Title: CHLRE_07g339250v5 – WH1 domain-containing protein, Chlamydomonas reinhardtii

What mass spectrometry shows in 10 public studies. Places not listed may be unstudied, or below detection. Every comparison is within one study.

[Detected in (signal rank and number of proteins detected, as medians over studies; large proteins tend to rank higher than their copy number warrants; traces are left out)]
cultured cells; #1700 of 3300 (10 studies, middle half 1600 to 1900)

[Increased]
Chlamydomonas reinhardtii cells grown photoautotrophically in TP medium (strains CC-124, CC-125 and CC-4375 IFT46::YFP) | high light for 24 h vs normal light | 1.6-fold (n=12)

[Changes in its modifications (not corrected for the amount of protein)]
S327 phosphorylation (CHLRE_07g339250v5): Chlamydomonas reinhardtii cells grown photoautotrophically in TP medium (strains CC-124, CC-125 and CC-4375 IFT46::YFP) | high light for 24 h vs normal light | 8.9-fold higher (n=12)
T70 phosphorylation (CHLRE_07g339250v5): Chlamydomonas reinhardtii cells grown photoautotrophically in TP medium (strains CC-124, CC-125 and CC-4375 IFT46::YFP) | high light for 24 h vs normal light | 1.7-fold higher (n=12)